# SREBP – LP12374p in Drosophila melanogaster

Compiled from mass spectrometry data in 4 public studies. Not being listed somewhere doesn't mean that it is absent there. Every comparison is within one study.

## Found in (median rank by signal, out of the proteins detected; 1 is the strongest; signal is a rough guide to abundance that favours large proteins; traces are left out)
- S2R+ cells  rank 2400 of 4200 (1 study)

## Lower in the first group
- P. entomophila infection (16 h) vs uninfected, in dissected guts of adult male Drosophila melanogaster: quantified only in male uninfected (n=5)
- P. entomophila infection (16 h) vs uninfected, in dissected guts of adult female Drosophila melanogaster: 2.4-fold (n=5)

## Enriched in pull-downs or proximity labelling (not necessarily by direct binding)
- double-stranded ISD vs single-stranded ISD DNA, in nucleic acid affinity pull-downs from lysates of Drosophila melanogaster S2 cells: 6.5-fold (n=3)
- detour:GFP pull-down vs GFP alone, in anti-GFP pull-downs from Drosophila S2 cells vs anti-GFP pull-downs from Drosophila S2 cells expressing GFP: quantified only in detour:GFP (n=3)